**4-Hydroxyglutamate semialdehyde**

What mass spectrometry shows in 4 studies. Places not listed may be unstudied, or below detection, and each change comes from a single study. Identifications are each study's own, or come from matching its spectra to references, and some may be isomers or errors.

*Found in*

podocytes (Mus musculus) | 1 study
bone marrow-derived macrophages (Mus musculus) | 1 study
cultured cells (Trypanosoma brucei brucei) | 1 study

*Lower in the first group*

LPS priming and ATP stimulation vs untreated — bone marrow-derived macrophages from mice, cultured with L929-conditioned medium — 1.9× (n=4)